## MAOA (Amine oxidase [flavin-containing] A) in Bos taurus

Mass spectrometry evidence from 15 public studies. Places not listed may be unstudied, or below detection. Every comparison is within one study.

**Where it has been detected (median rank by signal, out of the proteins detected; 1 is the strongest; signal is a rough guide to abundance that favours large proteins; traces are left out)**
arcuate nucleus [no. 400 of 4300 (1 study)]
anterior pituitary [no. 430 of 3800 (1 study)]
rumen epithelium [no. 400 of 3000 (1 study)]
cumulus cells [no. 630 of 2100 (1 study)]
cerebral cortex [no. 670 of 1200 (1 study)]
corpus luteum [no. 880 of 1700 (1 study)]
sperm [no. 1100 of 2100 (2 studies, 970 to 1200)]
testis [no. 1600 of 4400 (1 study)]
kidney [no. 2300 of 5200 (1 study)]
granulosa cells [no. 2600 of 4100 (1 study)]

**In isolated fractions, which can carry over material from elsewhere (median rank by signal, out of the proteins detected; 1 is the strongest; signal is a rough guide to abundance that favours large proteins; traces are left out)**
rod outer segments, membranes [no. 660 of 2900 (1 study)]
heart, mitochondria [no. 1000 of 3500 (1 study)]

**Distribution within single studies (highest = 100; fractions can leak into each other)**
oviduct decellularized extracellular matrix 100, ovarian cortex decellularized extracellular matrix 48, ovarian medulla decellularized extracellular matrix 38, endometrium decellularized extracellular matrix 30

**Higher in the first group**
corpus luteum of German Fleckvieh dairy cows; pregnancy month 1-2 vs estrous cycle day 8-12: 2.7x (n=8)
primary bovine myoblast lines derived from skeletal muscle and expanded in culture; conventional differentiation medium vs undifferentiated myoblasts in myoblast medium: 2.7x (n=2)

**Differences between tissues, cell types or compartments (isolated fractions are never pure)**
Bos taurus decellularized extracellular matrix; endometrium vs oviduct: 3.3x lower (n=10)